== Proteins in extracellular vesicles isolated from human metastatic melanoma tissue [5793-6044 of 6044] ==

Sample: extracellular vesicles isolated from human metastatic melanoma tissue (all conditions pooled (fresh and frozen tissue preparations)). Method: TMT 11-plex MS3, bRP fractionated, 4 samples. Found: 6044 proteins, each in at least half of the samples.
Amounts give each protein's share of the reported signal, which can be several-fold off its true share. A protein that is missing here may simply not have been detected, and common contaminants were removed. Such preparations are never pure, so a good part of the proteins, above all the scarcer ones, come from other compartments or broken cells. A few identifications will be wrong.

symbol	name	share (ppm)	known_location
PROCR	Endothelial protein C receptor	5.2	membrane
TRMT10A	tRNA methyltransferase 10 homolog A	5.2	nucleus and nucleolus
GIT2	ARF GTPase-activating protein GIT2	5.2	
CEP170	Centrosomal protein of 170 kDa	5.2	cytoplasm and cytoskeleton
ABCA8	ABC-type organic anion transporter ABCA8	5.2	cell membrane and basolateral cell membrane
PZP	Pregnancy zone protein	5.2	secreted
SP100	Nuclear autoantigen Sp-100	5.2	nucleus and pml body
SLC22A5	Organic cation/carnitine transporter 2	5.1	cell membrane and apical cell membrane
IRF2BPL	Probable E3 ubiquitin-protein ligase IRF2BPL	5.1	nucleus
UBE2I	SUMO-conjugating enzyme UBC9	5.1	nucleus and cytoplasm
PDAP1	28 kDa heat- and acid-stable phosphoprotein	5.1	
TPBGL	Trophoblast glycoprotein-like	5.1	membrane
RETN	Resistin	5.1	secreted
TMEM164	Transmembrane protein 164	5.1	membrane
FNTB	Protein farnesyltransferase subunit beta	5.1	
ROBO1	Roundabout homolog 1	5	cell membrane and cell projection
WASL	Actin nucleation-promoting factor WASL	5	cytoplasm and cytoskeleton
BBS9	Protein PTHB1	5	cytoplasm and cytoskeleton
LRRC1	Leucine-rich repeat-containing protein 1	5	cytoplasm and membrane
PAXX	Protein PAXX	5	nucleus and chromosome
DZIP3	E3 ubiquitin-protein ligase DZIP3	5	cytoplasm
FXR2	RNA-binding protein FXR2	4.9	cytoplasm and cytoplasmic ribonucleoprotein granule
FANCI	Fanconi anemia group I protein	4.9	nucleus and cytoplasm
STARD10	START domain-containing protein 10	4.9	cell projection and cilium
TRIT1	tRNA dimethylallyltransferase	4.9	mitochondrion and cytoplasm
CBX8	Chromobox protein homolog 8	4.9	nucleus
TP53BP1	TP53-binding protein 1	4.9	nucleus and chromosome
NUDT8	Mitochondrial coenzyme A diphosphatase NUDT8	4.9	mitochondrion
CLIP2	CAP-Gly domain-containing linker protein 2	4.9	cytoplasm and cytoskeleton
MAP3K7	Mitogen-activated protein kinase kinase kinase 7	4.8	cytoplasm and cell membrane
FBLN5	Fibulin-5	4.8	secreted and extracellular space
UNC119	Protein unc-119 homolog A	4.8	cytoplasm and cytoskeleton
EDEM1	ER degradation-enhancing alpha-mannosidase-like protein 1	4.8	endoplasmic reticulum
KANSL3	KAT8 regulatory NSL complex subunit 3	4.8	nucleus and mitochondrion
RBM26	RNA-binding protein 26	4.8	
JAK2	Tyrosine-protein kinase JAK2	4.7	endomembrane system and cytoplasm
NKIRAS2	NF-kappa-B inhibitor-interacting Ras-like protein 2	4.7	cytoplasm
ZNF574	Zinc finger protein 574	4.7	nucleus
CSNK1G2	Casein kinase I isoform gamma-2	4.7	cytoplasm and cell cortex
ECHDC2	Enoyl-CoA hydratase domain-containing protein 2, mitochondrial	4.6	mitochondrion
DAZAP1	DAZ-associated protein 1	4.6	cytoplasm and nucleus
MYO19	Unconventional myosin-XIX	4.6	mitochondrion and cytoplasm
PGLYRP1	Peptidoglycan recognition protein 1	4.6	secreted and cytoplasmic granule
ELOB	Elongin-B	4.6	nucleus
ARHGAP26	Rho GTPase-activating protein 26	4.6	endosome membrane and cytoplasm
IGHV3-23	Immunoglobulin heavy variable 3-23	4.5	secreted and cell membrane
KIFC1	Kinesin-like protein KIFC1	4.5	nucleus and cytoplasm
SCG2	Secretogranin-2	4.5	secreted
CALCOCO1	Calcium-binding and coiled-coil domain-containing protein 1	4.5	cytoplasm and nucleus
TMEM129	E3 ubiquitin-protein ligase TM129	4.4	endoplasmic reticulum
ATG101	Autophagy-related protein 101	4.4	cytoplasm and preautophagosomal structure
EMILIN2	EMILIN-2	4.4	secreted and extracellular space
CILK1	Serine/threonine-protein kinase ICK	4.3	nucleus and cytoplasm
DPYD	Dihydropyrimidine dehydrogenase [NADP(+)]	4.3	cytoplasm
SLC1A1	Excitatory amino acid transporter 3	4.3	cell membrane and apical cell membrane
PRIM1	DNA primase small subunit	4.3	
SMAD4	Mothers against decapentaplegic homolog 4	4.3	cytoplasm and nucleus
RGS14	Regulator of G-protein signaling 14	4.3	nucleus and pml body
OXR1	Oxidation resistance protein 1	4.2	mitochondrion
ERCC4	DNA repair endonuclease XPF	4.2	nucleus and chromosome
RAPGEF1	Rap guanine nucleotide exchange factor 1	4.2	early endosome
ABCB9	ABC-type oligopeptide transporter ABCB9	4.2	lysosome
MAGEA6	Melanoma-associated antigen 6	4.2	
GFOD2	Glucose-fructose oxidoreductase domain-containing protein 2	4.2	secreted and extracellular space
MAGEA3	Melanoma-associated antigen 3	4.1	
ZNF76	Zinc finger protein 76	4.1	nucleus
BPTF	Nucleosome-remodeling factor subunit BPTF	4.1	cytoplasm and nucleus
POLA2	DNA polymerase alpha subunit B	4.1	nucleus
ZNF714	Zinc finger protein 714	4	nucleus
ACAP3	Arf-GAP with coiled-coil, ANK repeat and PH domain-containing protein 3	4	
FAM120B	Constitutive coactivator of peroxisome proliferator-activated receptor gamma	4	nucleus
TUBA1A	Tubulin alpha-1A chain	4	cytoplasm and cytoskeleton
APOBR	Apolipoprotein B receptor	4	cell membrane
SIGLEC14	Sialic acid-binding Ig-like lectin 14	4	cell membrane
ATP7B	Copper-transporting ATPase 2	4	Golgi and late endosome
TEAD1	Transcriptional enhancer factor TEF-1	3.9	nucleus
SECISBP2	Selenocysteine insertion sequence-binding protein 2	3.9	nucleus and mitochondrion
C5AR1	C5a anaphylatoxin chemotactic receptor 1	3.9	cell membrane and cytoplasmic vesicle
ABHD17A	Alpha/beta hydrolase domain-containing protein 17A	3.9	cell membrane and endosome membrane
DES	Desmin	3.9	cytoplasm and myofibril
DEPTOR	DEP domain-containing mTOR-interacting protein	3.9	lysosome
RBMX2	RNA-binding motif protein, X-linked 2	3.9	nucleus
KRT8	Keratin, type II cytoskeletal 8	3.9	cytoplasm and nucleus
ST3GAL2	CMP-N-acetylneuraminate-beta-galactosamide-alpha-2,3-sialyltransferase 2	3.9	Golgi and secreted
COQ4	Ubiquinone biosynthesis protein COQ4 homolog, mitochondrial	3.9	mitochondrion
SUMO2	Small ubiquitin-related modifier 2	3.8	nucleus and pml body
GBP1	Guanylate-binding protein 1	3.8	cytoplasmic vesicle membrane and Golgi
CELF2	CUGBP Elav-like family member 2	3.8	nucleus and cytoplasm
SF1	Splicing factor 1	3.8	nucleus
SMG9	Nonsense-mediated mRNA decay factor SMG9	3.8	
TERF2	Telomeric repeat-binding factor 2	3.7	nucleus and chromosome
TSPAN13	Tetraspanin-13	3.7	membrane
LZTR1	Leucine-zipper-like transcriptional regulator 1	3.7	endomembrane system and recycling endosome
SPAST	Spastin	3.7	membrane and endoplasmic reticulum
IGHV1-46	Immunoglobulin heavy variable 1-46	3.7	secreted and cell membrane
MTRF1	Peptide chain release factor 1, mitochondrial	3.7	mitochondrion
RASSF8	Ras association domain-containing protein 8	3.7	
RNF20	E3 ubiquitin-protein ligase BRE1A	3.6	nucleus
AMBRA1	Activating molecule in BECN1-regulated autophagy protein 1	3.6	endoplasmic reticulum and cytoplasm
TFAP2C	Transcription factor AP-2 gamma	3.6	nucleus
APOBEC3C	DNA dC->dU-editing enzyme APOBEC-3C	3.6	nucleus and cytoplasm
SAP130	Histone deacetylase complex subunit SAP130	3.6	nucleus
ZNF384	Zinc finger protein 384	3.6	nucleus
NHEJ1	Non-homologous end-joining factor 1	3.6	nucleus and chromosome
ST6GALNAC3	Alpha-N-acetylgalactosaminide alpha-2,6-sialyltransferase 3	3.5	Golgi
DNAJC17	DnaJ homolog subfamily C member 17	3.5	cytoplasm and nucleus
SMARCC1	SWI/SNF complex subunit SMARCC1	3.5	nucleus and cytoplasm
HIDE1	Protein HIDE1	3.5	membrane
GPD1	Glycerol-3-phosphate dehydrogenase [NAD(+)], cytoplasmic	3.5	cytoplasm
MTG1	Mitochondrial ribosome-associated GTPase 1	3.5	mitochondrion
ZNF629	Zinc finger protein 629	3.5	nucleus
DNM3	Dynamin-3	3.4	cytoplasm and cytoskeleton
BAG3	BAG family molecular chaperone regulator 3	3.4	nucleus and cytoplasm
TRIM21	E3 ubiquitin-protein ligase TRIM21	3.4	cytoplasm and cytoplasmic vesicle
GPAT3	Glycerol-3-phosphate acyltransferase 3	3.4	endoplasmic reticulum
TBC1D25	TBC1 domain family member 25	3.4	cytoplasm and cytoplasmic vesicle
PPP4R1	Serine/threonine-protein phosphatase 4 regulatory subunit 1	3.4	
DOLK	Dolichol kinase	3.4	endoplasmic reticulum
PCNP	PEST proteolytic signal-containing nuclear protein	3.4	nucleus
CELSR1	Cadherin EGF LAG seven-pass G-type receptor 1	3.4	cell membrane
ATF7	Cyclic AMP-dependent transcription factor ATF-7	3.4	nucleus and nucleoplasm
FCAR	Immunoglobulin alpha Fc receptor	3.3	cell membrane and secreted
BTBD9	BTB/POZ domain-containing protein 9	3.3	
RDH5	Retinol dehydrogenase 5	3.3	endoplasmic reticulum
LGALS9C	Galectin-9C	3.2	
WDR4	tRNA (guanine-N(7)-)-methyltransferase non-catalytic subunit WDR4	3.2	nucleus and chromosome
TSPAN7	Tetraspanin-7	3.2	membrane
TNFRSF10B	Tumor necrosis factor receptor superfamily member 10B	3.2	membrane
PNPO	Pyridoxine-5'-phosphate oxidase	3.2	
APOM	Apolipoprotein M	3.2	secreted
CPEB4	Cytoplasmic polyadenylation element-binding protein 4	3.1	cytoplasm and cell projection
KCNAB1	Voltage-gated potassium channel subunit beta-1	3.1	cytoplasm and membrane
RGPD1	RANBP2-like and GRIP domain-containing protein 1	3.1	
COA5	Cytochrome c oxidase assembly factor 5	3.1	
YAP1	Transcriptional coactivator YAP1	3.1	cytoplasm and nucleus
POGLUT2	Protein O-glucosyltransferase 2	3.1	endoplasmic reticulum
ABHD11	sn-1-specific diacylglycerol lipase ABHD11	3.1	mitochondrion
ARHGEF7	Rho guanine nucleotide exchange factor 7	3.1	cell junction and focal adhesion
PRKAB2	5'-AMP-activated protein kinase subunit beta-2	3.1	
PTGS2	Prostaglandin G/H synthase 2	3	microsome membrane and endoplasmic reticulum
EHBP1L1	EH domain-binding protein 1-like protein 1	3	endosome
IGHV3-43D	Immunoglobulin heavy variable 3-43D	3	secreted and cell membrane
NAA20	N-alpha-acetyltransferase 20	3	cytoplasm and nucleus
DSG2	Desmoglein-2	3	cell membrane and cell junction
RNF40	E3 ubiquitin-protein ligase BRE1B	2.9	nucleus
KIF3C	Kinesin-like protein KIF3C	2.9	cytoplasm and cytoskeleton
CHST6	Carbohydrate sulfotransferase 6	2.9	Golgi
GOLGA7B	Golgin subfamily A member 7B	2.9	cell membrane and Golgi
KMT2A	Histone-lysine N-methyltransferase 2A	2.8	nucleus
GFOD1	Glucose-fructose oxidoreductase domain-containing protein 1	2.8	secreted
GCFC2	Intron Large complex component GCFC2	2.8	nucleus and nucleoplasm
SFXN5	Sideroflexin-5	2.8	mitochondrion
PCYOX1L	Prenylcysteine oxidase 1-like	2.8	secreted
TBL1XR1	F-box-like/WD repeat-containing protein TBL1XR1	2.8	nucleus
PCNX1	Pecanex-like protein 1	2.8	membrane
DLL3	Delta-like protein 3	2.8	membrane
HEXIM2	Protein HEXIM2	2.8	nucleus
NEDD8	Ubiquitin-like protein NEDD8	2.7	nucleus
LIPE	Hormone-sensitive lipase	2.7	cell membrane and membrane
TMEM50A	Transmembrane protein 50A	2.7	membrane
STBD1	Starch-binding domain-containing protein 1	2.7	preautophagosomal structure membrane and endoplasmic reticulum
SMAD3	Mothers against decapentaplegic homolog 3	2.7	cytoplasm and nucleus
KIF16B	Kinesin-like protein KIF16B	2.7	cytoplasm and cytoskeleton
PTBP3	Polypyrimidine tract-binding protein 3	2.6	
NUDT6	Nucleoside diphosphate-linked moiety X motif 6	2.6	cytoplasm and nucleus
EFHD1	EF-hand domain-containing protein D1	2.6	mitochondrion
PRPF40B	Pre-mRNA-processing factor 40 homolog B	2.5	nucleus
CHTOP	Chromatin target of PRMT1 protein	2.5	nucleus and nucleolus
MORF4L2	Mortality factor 4-like protein 2	2.5	nucleus
DTNA	Dystrobrevin alpha	2.5	cytoplasm and synapse
SCARF1	Scavenger receptor class F member 1	2.4	membrane
PDCD2L	Programmed cell death protein 2-like	2.4	
CDH3	Cadherin-3	2.4	cell membrane
SIPA1L1	Signal-induced proliferation-associated 1-like protein 1	2.4	cytoplasm and cytoskeleton
CIT	Citron Rho-interacting kinase	2.4	cytoplasm
SPP2	Secreted phosphoprotein 24	2.4	secreted
COMP	Cartilage oligomeric matrix protein	2.4	secreted and extracellular space
NFIB	Nuclear factor 1 B-type	2.3	nucleus
MAPT	Microtubule-associated protein tau	2.3	cytoplasm and cytosol
WDFY2	WD repeat and FYVE domain-containing protein 2	2.3	endosome and early endosome
ADAM8	Disintegrin and metalloproteinase domain-containing protein 8	2.3	membrane
IGHV1-24	Immunoglobulin heavy variable 1-24	2.3	secreted and cell membrane
UBTD2	Ubiquitin domain-containing protein 2	2.3	cytoplasm
ZCCHC17	Zinc finger CCHC domain-containing protein 17	2.2	nucleus and nucleolus
FBXL2	F-box/LRR-repeat protein 2	2.2	membrane
ABHD3	Phospholipase ABHD3	2.2	membrane
SLAMF8	SLAM family member 8	2.2	membrane
THBS4	Thrombospondin-4	2.2	endoplasmic reticulum and sarcoplasmic reticulum
NBEA	Neurobeachin	2.2	cytoplasm and membrane
MAP7D1	MAP7 domain-containing protein 1	2.2	cytoplasm and cytoskeleton
ARPIN	Arpin	2.2	cell projection and lamellipodium
MMP15	Matrix metalloproteinase-15	2.2	membrane
SIRPB1	Signal-regulatory protein beta-1	2.1	cell membrane
RNF126	E3 ubiquitin-protein ligase RNF126	2.1	cytoplasm and nucleus
SIPA1L3	Signal-induced proliferation-associated 1-like protein 3	2.1	apical cell membrane
RGL3	Ral guanine nucleotide dissociation stimulator-like 3	2.1	
OSBPL5	Oxysterol-binding protein-related protein 5	2.1	endoplasmic reticulum
MICALL2	MICAL-like protein 2	2.1	cell membrane and cell junction
TFPI2	Tissue factor pathway inhibitor 2	2.1	secreted
TPRA1	Transmembrane protein adipocyte-associated 1	2.1	membrane
PHLDB1	Pleckstrin homology-like domain family B member 1	2.1	
LAMA2	Laminin subunit alpha-2	2.1	secreted and extracellular space
PCDHB2	Protocadherin beta-2	2.1	cell membrane
PGAM2	Phosphoglycerate mutase 2	2.1	
CHTF18	Chromosome transmission fidelity protein 18 homolog	2	nucleus
KIF26B	Kinesin-like protein KIF26B	2	cytoplasm and cytoskeleton
TBC1D10C	Carabin	2	
REPS1	RalBP1-associated Eps domain-containing protein 1	2	membrane and clathrin-coated pit
DCTPP1	dCTP pyrophosphatase 1	2	mitochondrion and nucleus
AP5M1	AP-5 complex subunit mu-1	2	cytoplasm and cytosol
ZNF48	Zinc finger protein 48	2	nucleus
IL17RA	Interleukin-17 receptor A	1.9	cell membrane and secreted
PYGM	Glycogen phosphorylase, muscle form	1.9	
DIS3L	DIS3-like exonuclease 1	1.9	cytoplasm
CREBBP	CREB-binding protein	1.9	cytoplasm and nucleus
GIMAP6	GTPase IMAP family member 6	1.9	cytoplasm and cytosol
EMSY	BRCA2-interacting transcriptional repressor EMSY	1.8	nucleus
IGHV3-11	Immunoglobulin heavy variable 3-11	1.8	secreted and cell membrane
FERRY3	Ferry endosomal RAB5 effector complex subunit 3	1.8	cytoplasm and early endosome
ZNF7	Zinc finger protein 7	1.8	nucleus
ATP1A3	Sodium/potassium-transporting ATPase subunit alpha-3	1.7	cell membrane
MINK1	Misshapen-like kinase 1	1.7	cytoplasm and postsynaptic density
FEM1B	Protein fem-1 homolog B	1.7	cytoplasm and nucleus
KAT6B	Histone acetyltransferase KAT6B	1.7	nucleus
ISG20	Interferon-stimulated gene 20 kDa protein	1.6	nucleus and nucleolus
SNIP1	Smad nuclear-interacting protein 1	1.6	nucleus
CNOT8	CCR4-NOT transcription complex subunit 8	1.6	cytoplasm and nucleus
FRMD4A	FERM domain-containing protein 4A	1.6	cytoplasm and cytoskeleton
CYTH4	Cytohesin-4	1.6	cell membrane
TRMT44	Probable tRNA (uracil-O(2)-)-methyltransferase	1.5	cytoplasm
SIK3	Serine/threonine-protein kinase SIK3	1.5	cytoplasm
IGKV1-39	Immunoglobulin kappa variable 1-39	1.5	secreted and cell membrane
OPHN1	Oligophrenin-1	1.5	postsynapse and presynapse
ZNF593	Zinc finger protein 593	1.5	nucleus and nucleolus
CCDC88B	Coiled-coil domain-containing protein 88B	1.5	membrane and cytoplasm
LBP	Lipopolysaccharide-binding protein	1.4	secreted and cytoplasmic granule membrane
THBS3	Thrombospondin-3	1.4	
ATF2	Cyclic AMP-dependent transcription factor ATF-2	1.4	nucleus and cytoplasm
KRT18	Keratin, type I cytoskeletal 18	1.4	nucleus and cytoplasm
ALDH1L1	Cytosolic 10-formyltetrahydrofolate dehydrogenase	1.4	cytoplasm and cytosol
URI1	Unconventional prefoldin RPB5 interactor 1	1.3	nucleus and cytoplasm
TBCC	Tubulin-specific chaperone C	1.3	cytoplasm
PRKAB1	5'-AMP-activated protein kinase subunit beta-1	1.3	
EXTL1	Exostosin-like 1	1.3	endoplasmic reticulum
ZNF24	Zinc finger protein 24	1.2	nucleus
FIP1L1	Pre-mRNA 3'-end-processing factor FIP1	1.2	nucleus
AKR7A3	Aldo-keto reductase family 7 member A3	1.2	cytoplasm
PNMA2	Paraneoplastic antigen Ma2	1.1	nucleus and nucleolus
GNAL	Guanine nucleotide-binding protein G(olf) subunit alpha	1	cell membrane
SSH1	Protein phosphatase Slingshot homolog 1	0.99	cytoplasm and cytoskeleton
HSD17B1	17-beta-hydroxysteroid dehydrogenase type 1	0.85	cytoplasm
NEFH	Neurofilament heavy polypeptide	0.23	cytoplasm and cytoskeleton